Cnot8 (CCR4-NOT transcription complex subunit 8) in Mus musculus

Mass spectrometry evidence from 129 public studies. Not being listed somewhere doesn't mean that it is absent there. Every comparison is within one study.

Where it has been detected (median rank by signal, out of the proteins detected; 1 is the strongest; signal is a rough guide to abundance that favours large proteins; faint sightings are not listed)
- small intestine; no. 1300 of 6900 (1 study)
- Hepa 1-6 cells; no. 2500 of 7800 (1 study)
- C2C12 myotubes; no. 1800 of 3600 (1 study)
- CGR8 cells; no. 2400 of 6000 (1 study)
- pluripotent stem cells; no. 2900 of 7000 (1 study)
- embryonic stem cells; no. 2500 of 5100 (22 studies, middle half 2300 to 2900)
- pre-B cells; no. 1900 of 3000 (2 studies, 1800 to 2100)
- neural stem cells; no. 2900 of 6500 (2 studies, 2600 to 3100)
- bone marrow pro/pre-B cells; no. 2300 of 4200 (1 study)
- retinal progenitor cells; no. 2600 of 4700 (1 study)
- E0771 cells; no. 3000 of 6000 (1 study)
- CD8+ T cells; no. 3200 of 6800 (10 studies, middle half 3000 to 3700)
- hematopoietic progenitor cells; no. 3200 of 6600 (1 study)
- Paneth cells; no. 2700 of 4600 (1 study)
- Paneth cells (Mus musculus with Salmonella enterica); no. 2700 of 4600 (1 study)
- Neuro-2a cells; no. 3400 of 7200 (2 studies, 3100 to 3700)
- pancreas; no. 3500 of 7400 (2 studies, 2500 to 4400)
- activated B cells; no. 3600 of 7800 (2 studies, 3400 to 3800)
- T cells; no. 3500 of 6800 (2 studies, 3300 to 3600)
- gastruloids; no. 3000 of 5000 (1 study)
- fetal liver HSPCs; no. 2600 of 3800 (1 study)
- spermatogonia; no. 3700 of 7300 (1 study)
- lymph node T cells; no. 3600 of 7000 (1 study)
- CD4+ T cells; no. 3600 of 7100 (5 studies, 1100 to 5100)
- blood progenitor cells; no. 3900 of 8300 (1 study)
- fibroblasts; no. 3900 of 7900 (1 study)
- immortalized macrophages; no. 3100 of 4900 (1 study)
- embryo head; no. 3800 of 7400 (1 study)
- cytotoxic T cells; no. 3700 of 6600 (5 studies, 3000 to 4100)
- hepatoma cells; no. 4300 of 8600 (1 study)
- MutuDC cells; no. 3700 of 6400 (1 study)
- Hoxb8 progenitor cells; no. 3200 of 4800 (1 study)
- thymus; no. 4100 of 7900 (2 studies, 3300 to 5000)
- peritoneal macrophages; no. 3900 of 6800 (1 study)
- embryo; no. 3500 of 5400 (2 studies, 3200 to 3800)
- activated splenocytes; no. 3400 of 5000 (1 study)
- NIH-3T3 cells; no. 4000 of 6800 (1 study)
- pelvis; no. 3800 of 6100 (1 study)
- diaphragm; no. 3800 of 6100 (1 study)
- Th17 cells; no. 3900 of 6000 (1 study)
- lung adenocarcinoma cells; no. 3700 of 5500 (1 study)
- LLC cells; no. 3700 of 5500 (1 study)
- B cells; no. 4200 of 6800 (2 studies, 3800 to 4600)
- immortalized bone marrow-derived macrophages; no. 4000 of 6300 (1 study)
- embryonic fibroblasts; no. 4300 of 6900 (8 studies, middle half 3700 to 4800)
- somites; no. 4600 of 7800 (1 study)
- γδT17 cells; no. 4100 of 6100 (1 study)
- mini-oocytes; no. 4100 of 6000 (1 study)
- IMG microglial cells; no. 4600 of 7700 (2 studies, 4500 to 4800)
- MH22a cells; no. 4200 of 6300 (1 study)
- splenic red pulp macrophages; no. 4200 of 6400 (1 study)
- paw skin; no. 4400 of 6900 (2 studies, 4200 to 4700)
- forearm bone; no. 4300 of 6400 (1 study)
- lung; no. 5500 of 9700 (1 study)
- anterior presomitic mesoderm; no. 4900 of 7800 (1 study)
- C2C12 cells; no. 4800 of 7200 (1 study)
- posterior presomitic mesoderm; no. 4800 of 7400 (1 study)
- mast cells; no. 4600 of 6600 (1 study)
- spleen; no. 5200 of 8300 (5 studies, 4400 to 5600)
- liver; no. 5300 of 8600 (3 studies, 4100 to 5400)
- spermatocytes; no. 4800 of 7000 (1 study)
- microglia; no. 4800 of 7000 (3 studies, 3200 to 6500)
- bone marrow-derived macrophages; no. 5100 of 7800 (1 study)
- spinal cord macrophages; no. 5300 of 8400 (1 study)
- Th2 cells; no. 5000 of 7200 (1 study)
- testis; no. 5800 of 9500 (2 studies, 5200 to 6400)
- BV-2 cells; no. 5400 of 8100 (1 study)
- glomeruli; no. 6500 of 9700 (1 study)

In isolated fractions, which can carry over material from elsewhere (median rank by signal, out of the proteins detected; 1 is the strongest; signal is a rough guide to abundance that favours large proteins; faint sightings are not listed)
- bone marrow, cytoplasm; no. 2300 of 8000 (1 study)

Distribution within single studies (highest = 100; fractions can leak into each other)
- fractions of neural stem cells: cytosol 100, whole 87, nucleus 44

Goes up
- primary B cells from mouse lymph nodes | activated vs naive | 1.8× (n=3)
- B cells purified from lymph nodes of adult C57BL/6 mice | anti-CD40 (40 h) vs naive | 1.8× (n=3)
- B cells purified from lymph nodes of adult C57BL/6 mice | anti-IgM (40 h) vs naive | 2.1× (n=3)
- B cells purified from lymph nodes of adult C57BL/6 mice | anti-IgM + anti-CD40 (40 h) vs naive | 2.1× (n=3)
- B cells purified from lymph nodes of adult C57BL/6 mice | anti-IgM + anti-CD40 + IL-4 (40 h) vs naive | 1.7× (n=3)
- mouse embryonic fibroblasts and early iPSC colonies during reprogramming with Yamanaka factors | day 3 vs day 0 of reprogramming, wild-type | 2.2× (n=3)
- cultured mouse keratinocytes co-cultured with dermal fibroblasts | Foxn1 overexpression vs GFP control, both in hypoxia | 1.9×
- cytoplasmic fraction of livers from 3-month-old C57BL/6 mice | hepatocyte-specific Atg7 knockout vs control | 4.1×
- allograft tumors of mouse melanoma cells grown in C57BL/6 mice | Ndufs4 knockout vs non-targeting control | 1.5× (n=4)
- RAW264.7-Dox-Cas9 mouse macrophage cells with Cas9 induced by doxycycline | Psmb7 knockout vs ROSA control knockout, both stimulated with LPS | 1.5× (n=3)
- sorted male germ cells from mouse testis | early pachytene vs zygotene spermatocytes | 1.6× (n=3)

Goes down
- mouse embryonic fibroblasts and early iPSC colonies during reprogramming with Yamanaka factors | CYLD-deficient vs wild-type, day 3 of reprogramming | 2.6× (n=3)
- mouse embryonic fibroblasts and early iPSC colonies during reprogramming with Yamanaka factors | CYLD-deficient vs wild-type, day 4 of reprogramming | 2.4× (n=3)
- mouse E14Tg2a embryonic stem cells | epiblast-like stem cells (72 h) vs 2iL ground state | 1.7× (n=3)
- immortalized mouse macrophages (wild type) | LPS (6 h) vs untreated | 1.6× (n=3)
- mouse macrophages in culture | Neisseria OMVs (50 µg/mL, 24 h) vs PBS | 2.8× (n=3)
- cultured primary mouse mast cells | IL-4 vs untreated | 1.5× (n=4)
- cultured primary mouse mast cells | IgE and IL-4 vs untreated | 1.9× (n=4)
- sorted male germ cells from mouse testis | early diplotene vs late pachytene spermatocytes | 1.6× (n=3)

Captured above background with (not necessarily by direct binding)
- nuclear extracts of mouse embryonic stem cells incubated with beads | Klf2 pull-down vs control pull-down | 3.9× (n=2, technical repeats)
- co-immunoprecipitations from mouse N2A cells expressing HA-tagged human SFPQ variants or empty vector | wild-type SFPQ pull-down vs empty vector | 2× (n=4)
- co-immunoprecipitations from mouse N2A cells expressing HA-tagged human SFPQ variants or empty vector | altSFPQ pull-down vs empty vector | 2× (n=4)
- co-immunoprecipitations from mouse N2A cells expressing HA-tagged human SFPQ variants or empty vector | NLS-truncated SFPQ pull-down vs empty vector | 2.3× (n=4)
- streptavidin pull-downs of biotinylated proteins from mouse RAW264.7 macrophage cells expressing TurboID | TurboID-TTP pull-down vs TurboID alone, both after LPS for 4 h | 8.5× (n=3)
- streptavidin pull-downs of biotinylated proteins from mouse RAW264.7 macrophage cells expressing TurboID | TurboID-TTP pull-down vs TurboID alone, both after epoxomicin for 4 h | 4.2× (n=3)

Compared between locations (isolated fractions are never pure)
- mouse neural stem cells | nucleus vs whole cell input | 2× lower (n=4)
- mouse neural stem cells | nucleus vs cytosol | 2.2× lower (n=4)